Trypsin surface shaving versus buffer control in paraformaldehyde-fixed Helicobacter pylori J99, 10 minutes

H. pylori J99 cells were fixed with paraformaldehyde, then incubated for 10 minutes with trypsin or with buffer alone, and the supernatants were compared. Fixation cross-links proteins and stabilises the cells, which limits lysis but also makes parts of proteins less accessible to the protease. Proteins enriched after trypsin treatment are candidates for exposure on the bacterial surface.

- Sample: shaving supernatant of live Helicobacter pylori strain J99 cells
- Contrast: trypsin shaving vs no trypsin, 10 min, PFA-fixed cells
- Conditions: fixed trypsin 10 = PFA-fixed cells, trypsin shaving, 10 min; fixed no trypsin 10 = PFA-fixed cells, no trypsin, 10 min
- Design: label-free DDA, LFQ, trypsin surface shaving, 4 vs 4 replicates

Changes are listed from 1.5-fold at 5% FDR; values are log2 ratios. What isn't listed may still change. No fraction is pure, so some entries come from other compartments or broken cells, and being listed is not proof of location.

Of 818 proteins compared, 161 were higher and 31 lower in “fixed trypsin 10” than in “fixed no trypsin 10”.

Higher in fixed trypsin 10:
jhp_1054 (Outer membrane protein): +7.8, 4/4 agree; tonB (Protein TonB): +7.5, 4/4 agree; exbD (Biopolymer transport protein ExbD): +7.4, 4/4 agree; ftsH (ATP-dependent zinc metalloprotease FtsH): +7.3, 4/4 agree; jhp_0173 (Putative): +6.7, 4/4 agree; babB (Outer membrane protein-adhesin): +6.5, 4/4 agree; jhp_0552 (Putative): +6.2, 4/4 agree; jhp_0444 (Neuraminyllactose-binding hemagglutinin): +5.9, 4/4 agree; rlpA (Endolytic peptidoglycan transglycosylase RlpA): +5.7, 4/4 agree; jhp_1381 (36 kDa antigen): +5.5, 4/4 agree; jhp_1103 (Outer membrane function): +5.4, 4/4 agree; jhp_0975 (Putative): +5.3, 4/4 agree; jhp_0775 (Putative): +5.0, 4/4 agree; jhp_1356 (Putative): +5.0, 4/4 agree; pgbA (Plasminogen-binding protein PgbA): +4.8, 4/4 agree.
jhp_0169 (Putative): +4.6, 4/4 agree; jhp_1350 (Penicillin-binding protein activator LpoB): +4.6, 4/4 agree; ftsA (Cell division protein FtsA): +4.4, 4/4 agree; deaD (DEAD-box ATP-dependent RNA helicase RhpA): +4.4, 4/4 agree; jhp_0543 (Putative): +4.3, 4/4 agree; babA (Outer membrane protein-adhesin): +4.0, 4/4 agree; jhp_1413 (Putative): +4.0, 4/4 agree; lpp20 (LPP20 lipoprotein): +3.7, 4/4 agree; jhp_0501 (Putative): +3.6, 4/4 agree; hopA (Outer membrane protein/porin): +3.3, 4/4 agree; jhp_0718 (Putative): +3.3, 4/4 agree; jhp_0418 (Putative): +3.3, 4/4 agree; jhp_0237 (Outer membrane protein): +3.2, 3/3 agree; accD (Acetyl-coenzyme A carboxylase carboxyl transferase subunit beta): +3.2, 4/4 agree; jhp_0119 (Putative): +3.2, 4/4 agree.
jhp_1346 (Outer membrane protein): +3.0, 4/4 agree; jhp_0649 (Outer membrane protein): +2.8, 4/4 agree; jhp_0095 (Methyl-accepting chemotaxis protein (MCP)): +2.7, 4/4 agree; atpC (ATP synthase epsilon chain): +2.6, 4/4 agree; ftsK (DNA translocase FtsK): +2.6, 4/4 agree; jhp_0075 (Methyl-accepting chemotaxis protein (MCP)): +2.6, 4/4 agree; orf8 (Cag island protein): +2.6, 4/4 agree; ffh (Signal recognition particle protein): +2.5, 4/4 agree; orf13/14 (Cag island protein): +2.5, 4/4 agree; der (GTPase Der): +2.4, 4/4 agree; jhp_0438 (Outer membrane protein): +2.3, 4/4 agree; parB (Probable chromosome-partitioning protein ParB): +2.3, 4/4 agree; jhp_0604 (Putative): +2.3, 4/4 agree; fucU (Alpha-(1,3)-fucosyltransferase): +2.2, 4/4 agree; cagE (Type IV secretion system protein CagE): +2.1, 4/4 agree.
secA (Protein translocase subunit SecA): +2.1, 4/4 agree; cheA (histidine kinase): +2.0, 4/4 agree; flhF (Flagellar biosynthesis protein FlhF): +2.0, 4/4 agree; hom (Homoserine dehydrogenase): +2.0, 4/4 agree; tolB (Tol-Pal system protein TolB): +2.0, 4/4 agree; lon (Lon protease): +2.0, 4/4 agree; rpsK (Small ribosomal subunit protein uS11): +1.9, 4/4 agree; jhp_1053 (Putative): +1.9, 4/4 agree; jhp_1355 (Motility protein): +1.9, 4/4 agree; infB (Translation initiation factor IF-2): +1.8, 4/4 agree; jhp_0011 (Putative): +1.7, 4/4 agree; mreB (Cell shape-determining protein MreB): +1.6, 4/4 agree; jhp_0126 (Putative): +1.6, 4/4 agree; gyrB (DNA gyrase subunit B): +1.5, 4/4 agree; rpsE (Small ribosomal subunit protein uS5): +1.4, 4/4 agree.
carA (Carbamoyl phosphate synthase small chain): +1.4, 4/4 agree; rplR (Large ribosomal subunit protein uL18): +1.4, 4/4 agree; jhp_0305 (Putative): +1.4, 4/4 agree; dnaA (Chromosomal replication initiator protein DnaA): +1.4, 4/4 agree; rplW (Large ribosomal subunit protein uL23): +1.4, 4/4 agree; jhp_0870 (Outer membrane protein): +1.4, 4/4 agree; lpxD (UDP-3-O-acylglucosamine N-acyltransferase): +1.3, 4/4 agree; jhp_0091 (Methyl-accepting chemotaxis protein (MCP)): +1.3, 4/4 agree; ftsY (Signal recognition particle receptor FtsY): +1.3, 4/4 agree; rplS (Large ribosomal subunit protein bL19): +1.3, 4/4 agree; flhA (Flagellar biosynthesis protein FlhA): +1.3, 4/4 agree; jhp_0394 (Flagellar motor switch protein FliN): +1.3, 4/4 agree; rpsH (Small ribosomal subunit protein uS8): +1.2, 4/4 agree; rpsB (Small ribosomal subunit protein uS2): +1.2, 4/4 agree; hpaA (Neuraminyllactose-binding hemagglutinin): +1.2, 4/4 agree.
rplP (Large ribosomal subunit protein uL16): +1.2, 4/4 agree; rpsQ (Small ribosomal subunit protein uS17): +1.2, 4/4 agree; rplQ (Large ribosomal subunit protein bL17): +1.2, 4/4 agree; gyrA (DNA gyrase subunit A): +1.2, 4/4 agree; jhp_0511 (Putative): +1.2, 4/4 agree; rpsP (Small ribosomal subunit protein bS16): +1.1, 4/4 agree; fur (Ferric uptake regulation protein): +1.1, 4/4 agree; miaB (tRNA-2-methylthio-N(6)-dimethylallyladenosine synthase): +1.1, 4/4 agree; infC (Translation initiation factor IF-3): +1.1, 4/4 agree; hsdM_3 (site-specific DNA-methyltransferase (adenine-specific)): +1.1, 4/4 agree; rplV (Large ribosomal subunit protein uL22): +1.1, 4/4 agree; accA (Acetyl-coenzyme A carboxylase carboxyl transferase subunit alpha): +1.1, 4/4 agree; rplF (Large ribosomal subunit protein uL6): +1.1, 4/4 agree; jhp_1204 (Putative): +1.1, 4/4 agree; jhp_0212 (Outer membrane protein): +1.1, 4/4 agree.
rpsR (Small ribosomal subunit protein bS18): +1.1, 4/4 agree; lepA (Elongation factor 4): +1.0, 4/4 agree; plsX (Phosphate acyltransferase): +1.0, 4/4 agree; rpsM (Small ribosomal subunit protein uS13): +1.0, 4/4 agree; rpsJ (Small ribosomal subunit protein uS10): +1.0, 4/4 agree; jhp_0399 (TRANSCRIPTIONAL REGULATOR): +1.0, 4/4 agree; jhp_0756 (Methyltransferase): +1.0, 4/4 agree; rnj (Ribonuclease J): +1.0, 4/4 agree; rpmA (Large ribosomal subunit protein bL27): +1.0, 4/4 agree; rpsD (Small ribosomal subunit protein uS4): +1.0, 4/4 agree; rplB (Large ribosomal subunit protein uL2): +1.0, 4/4 agree; jhp_0609 (UPF0763 protein jhp_0609): +1.0, 4/4 agree; jhp_0997 (Putative): +1.0, 4/4 agree; rplA (Large ribosomal subunit protein uL1): +1.0, 4/4 agree; minD (Septum site-determining protein MinD): +1.0, 4/4 agree.
trpS (Tryptophan--tRNA ligase): +0.9, 4/4 agree; uvrA (UvrABC system protein A): +0.9, 4/4 agree; alaS (Alanine--tRNA ligase): +0.9, 4/4 agree; topA (DNA topoisomerase 1): +0.9, 4/4 agree; clpX (ATP-dependent Clp protease ATP-binding subunit ClpX): +0.9, 4/4 agree; rplC (Large ribosomal subunit protein uL3): +0.8, 4/4 agree; jhp_1071 (Putative): +0.8, 4/4 agree; rplN (Large ribosomal subunit protein uL14): +0.8, 4/4 agree; rplD (Large ribosomal subunit protein uL4): +0.8, 4/4 agree; cagA (Cytotoxicity-associated immunodominant antigen): +0.8, 4/4 agree; mqo (Malate:quinone oxidoreductase): +0.8, 4/4 agree; rpsG (Small ribosomal subunit protein uS7): +0.8, 4/4 agree; rpsS (Small ribosomal subunit protein uS19): +0.8, 4/4 agree; infA (Translation initiation factor IF-1): +0.7, 4/4 agree; rpoBC (Bifunctional DNA-directed RNA polymerase subunit beta-beta'): +0.7, 4/4 agree.
rplU (Large ribosomal subunit protein bL21): +0.7, 4/4 agree; JHP1365 (site-specific DNA-methyltransferase (adenine-specific)): +0.7, 4/4 agree; nuoI (NADH-quinone oxidoreductase subunit I): +0.7, 4/4 agree; nuoC (NADH-quinone oxidoreductase): +0.7, 4/4 agree; mqnD (1,4-dihydroxy-6-naphtoate synthase): +0.7, 4/4 agree; jhp_0153 (Putative): +0.7, 4/4 agree; nusG (Transcription termination/antitermination protein NusG): +0.7, 4/4 agree; nuoB (NADH-quinone oxidoreductase subunit B): +0.7, 4/4 agree; mrp (Iron-sulfur cluster carrier protein): +0.7, 4/4 agree; ftsZ (Cell division protein FtsZ): +0.7, 4/4 agree; ispG (4-hydroxy-3-methylbut-2-en-1-yl diphosphate synthase (flavodoxin)): +0.6, 4/4 agree; ureG (Urease accessory protein UreG): +0.6, 4/4 agree; virB11_1 (Cag island protein, DNA transfer protein): +0.6, 4/4 agree; trmD (tRNA (guanine-N(1)-)-methyltransferase): +0.6, 4/4 agree; hyaB (Hydrogenase, large subunit): +0.6, 4/4 agree.

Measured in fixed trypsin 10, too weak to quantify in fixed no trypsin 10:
orf6 (Cag island protein): 4/4 replicates; secD (Protein translocase subunit SecD): 4/4 replicates; jhp_0580 (Putative): 4/4 replicates; jhp_1056 (Putative): 4/4 replicates; cagN (Cag island protein): 4/4 replicates; jhp_0530 (Putative): 4/4 replicates; jhp_1383 (Putative): 4/4 replicates; fixP (Cytochrome c oxidase subunit III): 4/4 replicates; pgbB (Plasminogen-binding protein PgbB): 4/4 replicates; rny (Ribonuclease Y): 4/4 replicates; jhp_1022 (Outer membrane protein): 4/4 replicates; jhp_0882 (Putative): 4/4 replicates; motB (Motility protein B): 4/4 replicates; jhp_0200 (Transporter): 4/4 replicates; orf15 (Cag island protein): 4/4 replicates; tatB (Sec-independent protein translocase protein TatB): 4/4 replicates; fliL (Flagellar protein FliL): 4/4 replicates.
jhp_1276 (Putative): 4/4 replicates; jhp_0136 (Putative): 4/4 replicates; jhp_1372 (Putative): 4/4 replicates; jhp_0229 (histidine kinase): 4/4 replicates; jhp_0369 (Putative): 4/4 replicates; dnaX (DNA polymerase III subunit gamma/tau): 4/4 replicates; jhp_0502 (Putative): 4/4 replicates; atpF (ATP synthase subunit b): 4/4 replicates; jhp_0520 (Putative): 4/4 replicates.

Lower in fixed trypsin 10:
rpsZ (Small ribosomal subunit protein uS14): -2.8, 4/4 agree; rpmH (Large ribosomal subunit protein bL34): -2.3, 2/2 agree; jhp_1051 (Putative): -1.5, 4/4 agree; jhp_0360 (Putative): -1.4, 4/4 agree; jhp_0969 (Uncharacterized MscS family protein jhp_0969): -1.2, 4/4 agree; jhp_0557 (Putative): -1.2, 4/4 agree; hypA (Hydrogenase maturation factor HypA): -1.0, 4/4 agree; rpoZ (DNA-directed RNA polymerase subunit omega): -1.0, 4/4 agree; jhp_1100 (Putative): -1.0, 4/4 agree; gpt (XANTHINE-GUANINE PHOSPHORIBOSYLTRANSFERASE): -0.9, 4/4 agree; jhp_0106 (Putative): -0.9, 4/4 agree; vdlD (Protein VdlD): -0.8, 4/4 agree; mtnN (Aminodeoxyfutalosine nucleosidase): -0.8, 4/4 agree; jhp_1385 (Putative): -0.8, 4/4 agree; minC (Probable septum site-determining protein MinC): -0.8, 4/4 agree; jhp_0447 (Uncharacterized protein jhp_0447): -0.8, 4/4 agree; jhp_0986 (Pyridoxal phosphate homeostasis protein): -0.8, 4/4 agree; jhp_0590 (LYTIC MUREIN TRANSGLYCOSYLASE): -0.8, 4/4 agree; atpG (ATP synthase gamma chain): -0.8, 4/4 agree; ispA (GERANYLTRANSTRANSFERASE): -0.7, 4/4 agree; jhp_1161 (Nucleoside triphosphate pyrophosphatase): -0.7, 4/4 agree; jhp_0262 (Ferredoxin): -0.7, 4/4 agree; speA (Arginine decarboxylase): -0.7, 4/4 agree; jhp_0691 (Putative): -0.7, 4/4 agree; alr (Alanine racemase): -0.7, 4/4 agree; jhp_0457 (Putative): -0.7, 4/4 agree; fliW2 (Flagellar assembly factor FliW 2): -0.6, 4/4 agree; jhp_0844 (FLAGELLAR BASAL-BODY/ROD/HOOKPROTEIN): -0.6, 4/4 agree.
jhp_0227 (Putative): -0.6, 4/4 agree; eda (2-dehydro-3-deoxy-phosphogluconate aldolase): -0.6, 4/4 agree.

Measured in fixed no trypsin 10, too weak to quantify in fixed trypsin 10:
rbfA (Ribosome-binding factor A): 4/4 replicates.

The outer membrane protein jhp_1054, TonB, ExbD, the adhesins BabA and BabB, the hemagglutinin jhp_0444, the porin HopA and the lipoprotein Lpp20 are among the clear increases. The uncharacterised vaccine candidate jhp_0775 rises about 33-fold. The inner-membrane protease FtsH and the cytoplasmic helicase DeaD are also enriched, which cautions against reading every hit as outer-surface exposed.